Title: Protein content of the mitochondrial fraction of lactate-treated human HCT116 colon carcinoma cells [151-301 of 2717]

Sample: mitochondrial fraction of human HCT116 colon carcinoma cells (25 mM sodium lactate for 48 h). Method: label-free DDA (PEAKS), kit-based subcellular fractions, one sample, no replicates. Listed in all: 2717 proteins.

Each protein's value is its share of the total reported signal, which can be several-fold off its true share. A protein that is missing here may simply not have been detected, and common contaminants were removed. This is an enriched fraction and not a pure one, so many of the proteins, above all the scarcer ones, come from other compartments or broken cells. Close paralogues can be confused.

Gene,Abundance (%)
NOMO2,0.099
RPL3,0.099
TOMM20,0.099
ENO1,0.097
TIMM50,0.097
NDUFA12,0.097
CKAP4,0.097
COX7C,0.096
NDUFAB1,0.095
CTNNA1,0.093
NDUFS8,0.093
XRCC6,0.092
TFAM,0.092
TFRC,0.092
FAM162A,0.09
TOMM6,0.089
SLC25A12,0.089
HCCS,0.088
OPA1,0.087
HSP90B1,0.087
NPM1,0.086
JUP,0.085
VAPA,0.085
RPL7A,0.085
NDUFS6,0.084
H2AZ1,0.084
NDUFB6,0.083
SSBP1,0.082
YME1L1,0.082
NDUFA6,0.08
H3-3A,0.08
DHX30,0.08
HSPB1,0.08
CCDC51,0.079
AKAP12,0.079
ACADVL,0.078
NDUFS4,0.078
NCL,0.077
NDUFS5,0.077
FAM3C,0.077
RPL7,0.077
MTCH1,0.076
CCT2,0.075
SCO1,0.075
CFL1,0.075
OXA1L,0.074
RPL6,0.073
HSPE1,0.073
NDUFS7,0.073
HSDL1,0.073
MT-ATP6,0.071
SLC25A4,0.071
DBT,0.071
MCU,0.07
NDUFB4,0.07
NDUFB8,0.07
NDUFB11,0.07
MRPL37,0.07
MICOS13,0.069
NDUFB5,0.069
ITPRID2,0.069
TOMM5,0.069
HSD17B10,0.069
HMGA1,0.068
COX20,0.066
ATP5MK,0.065
H2AC20,0.065
DSG2,0.064
PRDX2,0.064
TOP1,0.064
NDUFB1,0.064
ANXA2,0.063
GNB1,0.063
SFXN3,0.063
PTBP1,0.062
TSPO,0.062
SLC25A13,0.061
PRDX5,0.061
DHODH,0.061
BSG,0.06
RHOT2,0.06
RPL23,0.06
RACGAP1,0.059
SRSF3,0.059
HNRNPA1,0.059
CCDC47,0.059
RPL8,0.059
RPL13,0.059
SERPINH1,0.058
MYOF,0.058
COX7A2L,0.058
HNRNPL,0.058
RPLP1,0.057
TIMM9,0.057
HSD17B12,0.057
ACTG1,0.056
NDUFA7,0.056
SCD,0.056
SLC3A2,0.054
CTNNB1,0.054
ATP5F1E,0.053
RPLP0,0.053
NDUFB7,0.053
PYCR1,0.052
GOT2,0.052
YWHAZ,0.052
TOMM7,0.052
TMED10,0.052
PPIB,0.052
PGRMC1,0.052
CHCHD6,0.052
RPL18,0.052
KIF23,0.051
NDUFC2,0.051
EPCAM,0.051
CCT3,0.051
MRPL4,0.051
RPL10A,0.051
ITGA2,0.05
MRPL15,0.05
ALDH3A2,0.05
MRPL10,0.05
MRPL45,0.049
MRPL38,0.049
RPS8,0.049
APOO,0.049
PFN1,0.049
ANXA1,0.048
RPL17,0.048
VCP,0.048
CCT7,0.048
CISD1,0.047
NDUFA11,0.047
GDAP1,0.047
MYO1C,0.047
PSAP,0.047
MYO6,0.047
RPL9,0.047
MYL6,0.046
RAN,0.046
PDHB,0.046
RDH13,0.046
NME1,0.046
RPL10,0.046
NDUFA2,0.045
CLTC,0.045
DYNC1H1,0.045
PDIA3,0.045
COX15,0.045
TRAP1,0.044
SSR4,0.044